**CHI3L1, Chitinase-3-like protein 1 in Macaca mulatta**

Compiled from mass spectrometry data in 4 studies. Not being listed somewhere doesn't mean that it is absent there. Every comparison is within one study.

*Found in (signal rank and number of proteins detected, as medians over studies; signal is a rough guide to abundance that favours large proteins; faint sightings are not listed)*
  thyroid gland: #130 of 5000 (1 study)
  cerebrospinal fluid: #75 of 750 (1 study)
  seminal plasma: #530 of 1600 (1 study)
  fallopian tube: #1600 of 6400 (1 study)
  skin of back: #2100 of 5300 (1 study)
  aortic arch: #2300 of 4800 (1 study)
  kidney: #2600 of 5900 (1 study)
  carotid artery: #2500 of 4500 (1 study)
  stomach: #3400 of 6600 (1 study)
  liver: #3100 of 4900 (1 study)
  lung: #3500 of 6200 (1 study)

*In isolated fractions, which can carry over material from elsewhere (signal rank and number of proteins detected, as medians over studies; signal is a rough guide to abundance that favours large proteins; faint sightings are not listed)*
  amniotic fluid, depleted of abundant proteins: #310 of 1300 (1 study)

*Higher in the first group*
  gestation day 110 vs day 85 — albumin-depleted amniotic fluid from pregnant rhesus macaques — 2-fold (n=7)
  gestation day 135 vs day 85 — albumin-depleted amniotic fluid from pregnant rhesus macaques — 4-fold (n=7)
  gestation day 135 vs day 110 — albumin-depleted amniotic fluid from pregnant rhesus macaques — 2.1-fold (n=7)